# UBC core domain-containing protein (PI4KA), Equus caballus [A0A3Q2HSD4]

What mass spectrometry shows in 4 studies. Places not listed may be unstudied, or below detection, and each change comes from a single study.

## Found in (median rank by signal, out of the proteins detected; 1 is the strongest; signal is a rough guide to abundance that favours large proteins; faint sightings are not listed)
myofibroblasts: no. 350 of 3200 (1 study)
left ventricle: no. 540 of 2700 (1 study)
left atrium: no. 590 of 3100 (1 study)
right atrium: no. 680 of 3000 (1 study)
endometrium: no. 620 of 2000 (1 study)
articular cartilage: no. 1700 of 3000 (1 study)